Pleckstrin homology and FYVE domain containing 1 (PLEKHF1), Sus scrofa [A0A5G2RAS5]

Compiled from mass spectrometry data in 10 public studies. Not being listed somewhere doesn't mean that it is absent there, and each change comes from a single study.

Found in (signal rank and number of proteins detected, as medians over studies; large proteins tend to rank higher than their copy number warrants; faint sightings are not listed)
- pituitary gland [no. 2200 of 6400 (1 study)]
- skeletal muscle [no. 1600 of 3000 (1 study)]
- longissimus dorsi muscle [no. 2100 of 5100 (1 study)]
- pancreas [no. 2900 of 6900 (1 study)]
- peripheral blood mononuclear cells [no. 1800 of 2800 (1 study)]
- ileum [no. 2000 of 3300 (1 study)]
- jejunum [no. 2300 of 3500 (1 study)]
- heart left ventricle [no. 2400 of 3500 (1 study)]
- liver [no. 3000 of 5600 (1 study)]
- lung [no. 3000 of 4600 (1 study)]
- left atrium [no. 3600 of 5200 (1 study)]

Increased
- 6 months vs 0 months old, small-body Lijiang pigs — longissimus dorsi muscle of small-body Lijiang pigs — 1.9× (n=3)

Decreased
- Duchenne muscular dystrophy model (DMD exon 52 deletion) vs wild type — skeletal muscle (tibialis cranialis) of 3.5-month-old pigs — 2× (n=3)